PC O-18:2_16:0

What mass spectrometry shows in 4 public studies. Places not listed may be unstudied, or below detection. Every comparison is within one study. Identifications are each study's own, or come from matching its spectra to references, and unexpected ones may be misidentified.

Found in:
  tongue (Homo sapiens)	1 study
  skeletal muscle (Mus musculus)	1 study
  cultured cells (Mycoplasma mycoides)	1 study

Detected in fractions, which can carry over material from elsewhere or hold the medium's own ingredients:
  skeletal muscle, mitochondria (Mus musculus)	1 study